## Xenopus laevis Exportin-2 (cse1l.S)

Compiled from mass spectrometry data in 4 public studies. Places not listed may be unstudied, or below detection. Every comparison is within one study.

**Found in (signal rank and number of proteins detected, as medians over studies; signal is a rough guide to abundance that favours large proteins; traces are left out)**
- oocytes; #540 of 5100 (1 study)
- animal cap blastomeres; #300 of 740 (1 study)

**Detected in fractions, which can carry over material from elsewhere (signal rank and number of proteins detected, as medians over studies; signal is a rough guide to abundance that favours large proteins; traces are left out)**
- egg extract, chromatin; #110 of 1200 (1 study)
- D11 blastomere, aspirated subcellular portion; #230 of 1200 (1 study)